# Usp25 Ubiquitin carboxyl-terminal hydrolase 25 in Mus musculus

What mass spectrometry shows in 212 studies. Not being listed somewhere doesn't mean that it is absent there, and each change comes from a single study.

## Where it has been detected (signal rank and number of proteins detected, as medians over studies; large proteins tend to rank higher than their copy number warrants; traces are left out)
- reticulocytes; #350 of 2000 (1 study)
- Th17 cells; #1000 of 6000 (1 study)
- activated CD4+ T cells; #980 of 4600 (2 studies, 900 to 1100)
- Th2 cells; #1600 of 7200 (2 studies, 1300 to 1800)
- fetal liver HSPCs; #1100 of 3800 (1 study)
- B cells; #1600 of 6800 (2 studies, 770 to 2500)
- spinal cord macrophages; #2000 of 8400 (1 study)
- liver-recruited macrophages; #1500 of 4600 (1 study)
- visceral adipose tissue; #2100 of 8700 (1 study)
- Hepa 1-6 cells; #2000 of 7800 (1 study)
- cortical GFP-negative cells; #1600 of 4700 (1 study)
- subcutaneous adipose tissue; #2100 of 8700 (1 study)
- lymph node T cells; #1900 of 7000 (1 study)
- naive CD4+ T cells; #1500 of 4200 (2 studies, 1200 to 1800)
- bone marrow inflammatory monocytes; #1900 of 6700 (1 study)
- T-cell blasts; #1500 of 4100 (1 study)
- diaphragm; #1900 of 6100 (1 study)
- lung neutrophils; #1600 of 4200 (1 study)
- bone marrow; #2200 of 7600 (2 studies, 2000 to 2400)
- anterior presomitic mesoderm; #2200 of 7500 (1 study)
- immortalized macrophages; #1800 of 4900 (1 study)
- somites; #2300 of 7500 (1 study)
- cytotoxic T cells; #2200 of 6600 (5 studies, 1500 to 2600)
- posterior presomitic mesoderm; #2400 of 7400 (1 study)
- bone marrow-derived macrophages; #2300 of 6200 (7 studies, 1000 to 2600)
- brown adipose tissue; #2000 of 4700 (3 studies, 1400 to 2500)
- activated B cells; #2600 of 7800 (2 studies, 2500 to 2700)
- immortalized bone marrow-derived macrophages; #2200 of 5100 (3 studies, 1700 to 4000)
- preosteoclasts; #2300 of 5600 (1 study)
- γδT17 cells; #2400 of 6100 (1 study)
- bone marrow neutrophils; #2100 of 4200 (1 study)
- MutuDC cells; #2500 of 6400 (1 study)
- activated splenocytes; #2300 of 5000 (1 study)
- spleen B cells; #2500 of 5900 (2 studies, 2100 to 2800)
- femur; #2600 of 6200 (1 study)
- CD4+ T cells; #2800 of 7100 (7 studies, 2400 to 3600)
- blood progenitor cells; #3000 of 8300 (1 study)
- spleen; #2800 of 7000 (10 studies, middle half 2500 to 3500)
- CD8+ T cells; #2700 of 6700 (11 studies, middle half 2100 to 3100)
- Hoxb8-derived neutrophils; #2100 of 3900 (1 study)
- pelvis; #2700 of 6100 (1 study)
- glomeruli; #3400 of 9700 (1 study)
- Ba/F3 cells; #2500 of 5300 (2 studies, 2300 to 2700)
- AML cells; #2600 of 5600 (1 study)
- microglia; #3000 of 7000 (5 studies, 2400 to 4600)
- liver sinusoidal endothelial cells; #2900 of 6500 (1 study)
- heart left ventricle; #2600 of 5100 (2 studies, 2500 to 2600)
- BMA3.1A7 cells; #2700 of 5500 (1 study)
- colon; #3400 of 8800 (3 studies, 2800 to 6100)
- forearm bone; #2900 of 6400 (1 study)
- retina; #3200 of 7300 (1 study)
- naive CD8+ T cells; #2600 of 4700 (2 studies, 2500 to 2600)
- natural killer cells; #2500 of 4600 (1 study)
- adipose tissue; #3000 of 6500 (1 study)
- heart; #2700 of 5100 (8 studies, middle half 2400 to 3000)
- blood basophils; #2300 of 3700 (1 study)
- hippocampus; #3200 of 7300 (5 studies, 1000 to 4600)
- induced regulatory T cells; #2400 of 3800 (1 study)
- peritoneal mast cells; #2700 of 4700 (1 study)
- kidney; #3500 of 7900 (3 studies, 2800 to 4200)
- cultured microglia; #3300 of 7000 (1 study)
- leukemia stem cells; #3100 of 6100 (2 studies, 1500 to 4800)
- bEnd.3 cells; #3000 of 5300 (2 studies, 2600 to 3300)
- mast cells; #3300 of 6600 (1 study)
- T cells; #3400 of 6800 (2 studies)
- podocytes; #3500 of 7400 (1 study)
- testis; #3800 of 8400 (3 studies, 2300 to 6000)
- fibroblasts; #3700 of 7900 (1 study)
- dorsal root ganglion; #4000 of 8800 (2 studies, 3700 to 4200)
- IMG microglial cells; #3700 of 7700 (2 studies, 3400 to 4100)
- blood myeloid cells; #3300 of 6000 (1 study)
- colon epithelial cells; #3700 of 7300 (2 studies, 3100 to 4200)
- RAW264.7 cells; #3100 of 5300 (3 studies, 2600 to 3400)
- ML-1 cells; #3600 of 7000 (1 study)
- head; #3300 of 5800 (1 study)
- pericytes; #3100 of 5000 (1 study)
- liver; #3700 of 7100 (17 studies, middle half 3200 to 4100)
- lung; #3600 of 6600 (7 studies, 1500 to 4800)
- J774A.1 cells; #3400 of 5900 (1 study)
- B16-F10 cells; #3800 of 7400 (1 study)
- epididymal white adipose tissue; #3600 of 6700 (2 studies, 2500 to 4700)
- bone marrow monocytes; #2900 of 4100 (1 study)
- embryonic fibroblasts; #3800 of 7300 (8 studies, middle half 2200 to 4300)
- lung tumor; #3400 of 5500 (1 study)
- embryo head; #4000 of 7400 (1 study)
- peritoneal macrophages; #3900 of 6800 (1 study)
- thymus; #4200 of 7800 (3 studies, 2400 to 4300)
- lung adenocarcinoma cells; #3500 of 5500 (1 study)
- stomach; #4000 of 7100 (1 study)
- lung fibroblasts; #4000 of 7100 (1 study)
- left atrium; #3500 of 5300 (2 studies, 3400 to 3600)
- brain; #4100 of 7200 (12 studies, middle half 3400 to 4400)
- C2C12 cells; #4100 of 7200 (1 study)
- forebrain; #4200 of 7600 (1 study)
- cerebral cortex; #4100 of 6900 (4 studies, 3400 to 4800)
- right atrium; #3600 of 5500 (2 studies, 3600 to 3700)
- E0771 cells; #3800 of 6000 (1 study)
- NIH-3T3 cells; #4100 of 6800 (1 study)
- cortical astrocytes; #4000 of 6500 (1 study)
- astrocytes; #4000 of 6400 (2 studies, 3600 to 4500)
- small intestine; #4200 of 6900 (1 study)
- paw skin; #4200 of 6900 (2 studies, 4000 to 4500)
- thalamus; #4800 of 8800 (1 study)
- BV-2 cells; #4300 of 7100 (2 studies, 4100 to 4500)
- N9 microglia; #4000 of 6300 (1 study)
- gonadal adipose tissue; #4100 of 6400 (1 study)
- pancreas; #4600 of 7900 (1 study)
- ovary; #4000 of 5900 (1 study)
- hepatoma cells; #4800 of 8600 (1 study)
- sciatic nerve; #4400 of 7000 (3 studies, 4200 to 4500)
- cortical neurons; #4900 of 8600 (1 study)
- tenocytes; #4300 of 6200 (1 study)
- splenic red pulp macrophages; #4400 of 6400 (1 study)
- intestine; #5000 of 8000 (1 study)
- cortex; #4600 of 6700 (1 study)
- kidney glomerulus; #5400 of 8800 (1 study)
- gonadal white adipocytes; #5200 of 7600 (1 study)
- primary neurons; #6400 of 9200 (1 study)

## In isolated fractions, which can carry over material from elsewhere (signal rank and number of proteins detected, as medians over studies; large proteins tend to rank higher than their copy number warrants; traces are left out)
- striatum, synaptosomes; #1400 of 7800 (1 study)
- bone marrow, membranes; #2000 of 8500 (1 study)
- bone marrow, cytoplasm; #2100 of 7300 (1 study)

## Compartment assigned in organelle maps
- cytoplasm; liver

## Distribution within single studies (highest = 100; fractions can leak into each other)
- brain 100, kidney 42, liver 37
- cultured microglia 100, BV-2 cells 48, microglia 36
- bone marrow 100, spleen 99, skeletal muscle 59, lung 55, down to large intestine 29
- dorsal spinal cord 100, dorsal root ganglion 40, paw skin 34, sciatic nerve 27
- fractions of neural stem cells: cytosol 100, whole 78, nucleus 34

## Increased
- primary B cells from mouse lymph nodes, activated in culture | LPS + IL-4 stimulation vs naive | 1.5-fold (n=3)
- bone marrow-derived macrophages from mice | LPS (24 h) vs untreated, wild type | 2.3-fold (n=3)
- decellularized extracellular matrix of colon from mice | DSS colitis day 10 vs healthy | 2.6-fold (n=5)
- neutrophils differentiated from mouse Hoxb8 cells for 4 days vs mouse Hoxb8 cell-derived progenitors, before differentiation | day 4 neutrophils vs day 0 progenitors, control cells | 2.4-fold (n=3)
- immortalized bone-marrow-derived macrophages from mice | Pam3CSK4 priming then transfected Kdo2-lipid A vs untreated | 1.8-fold (n=3)
- cytoplasmic fraction of livers from 3-month-old C57BL/6 mice | hepatocyte-specific Atg7 knockout vs control | 2.2-fold
- mouse macrophages in culture | Neisseria OMVs (50 µg/mL, 24 h) vs PBS | 2.1-fold (n=3)
- macrophages differentiated in culture from mouse Hoxb8 progenitors with M-CSF | LPS (100 ng/ml, 24 h) vs untrained | 2.6-fold (n=4)
- macrophages differentiated in culture from mouse Hoxb8 progenitors with M-CSF | poly(I:C) (10 µg/ml, 24 h) vs untrained | 3-fold (n=4)
- mouse MH22a hepatoma cells | tirapazamine-resistant subline (kept in 5 µM tirapazamine) vs parental line | 1.9-fold (n=3)
- cultured NG2-positive pericytes from mouse skin | siRNA knockdown vs negative control siRNA | 1.5-fold (n=3)
- primary hepatocytes isolated from liver of adult male C57BL/6NTac mice and 2D-cultured vs liver of adult male C57BL/6NTac mice | 24 h 2D culture of primary hepatocytes vs whole liver | 2.1-fold (n=8)
- RAW264.7-Dox-Cas9 mouse macrophage cells with Cas9 induced by doxycycline | LPS vs untreated, in ROSA control knockout cells | 1.9-fold (n=3)
- sorted male germ cells from mouse testis | round spermatids vs late diplotene spermatocytes | 3.3-fold (n=3)
- visceral white adipose tissue of adult male C57BL/6 mice | high-fat diet vs control diet | 1.7-fold (n=6)

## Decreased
- CD8 T cells from spleen of mice | Ant2 knockout vs wild type | quantified only in Wild type (n=5)
- EpCAM+ colonic epithelial cells sorted from distal colon of C57BL/6 mice | wild-type C. rodentium-attached cells (6 dpi) vs uninfected | 1.4-fold (n=3)
- EpCAM+ colonic epithelial cells sorted from distal colon of C57BL/6 mice | CRM12 C. rodentium-attached cells (6 dpi) vs uninfected | 1.5-fold (n=3)
- mouse embryonic fibroblasts and early iPSC colonies during reprogramming with Yamanaka factors | CYLD-deficient vs wild-type, day 3 of reprogramming | 1.6-fold (n=3)
- immortalized bone-marrow-derived macrophages from mice | extracellular lipid IVa vs extracellular Kdo2-lipid A (1 ng/mL, 24 h) | 1.8-fold (n=3)
- cytoplasmic fraction of livers from 3-month-old C57BL/6 mice | p62 T352A knock-in vs p62 wild type, both with hepatocyte Atg7 knockout | 2.2-fold

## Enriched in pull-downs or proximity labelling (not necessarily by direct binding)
- anti-GR ChIP pull-downs from mouse embryonic fibroblasts | anti-GR pull-down vs IgG pull-down, in wild-type cells | quantified only in wild-type GR (n=3)
- pull-downs with biotinylated peptides from sciatic nerve axoplasm of mice | R3 peptide pull-down vs A3 control peptide pull-down | quantified only in R3 peptide (n=3)
- pull-downs with biotinylated peptides from sciatic nerve axoplasm of mice | R4 peptide pull-down vs N4 control peptide pull-down | quantified only in R4 peptide (n=3)

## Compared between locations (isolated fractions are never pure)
- Mus musculus bone marrow monocytes | CD11b-high vs CD11b-low precursors, both from control mice | 1.6-fold lower (n=4)
- Mus musculus | GFP-positive interneurons vs GFP-negative cells, both from sham mice | 3.2-fold higher (n=6)
- Mus musculus | dorsal spinal cord vs dorsal root ganglia | 2.5-fold higher (n=6)
- Mus musculus | kidney vs brain | 2.4-fold lower (n=2)
- Mus musculus | liver vs brain | 2.7-fold lower (n=2)
- mouse neural stem cells | nucleus vs whole cell input | 2.3-fold lower (n=4)
- mouse neural stem cells | nucleus vs cytosol | 3.1-fold lower (n=4)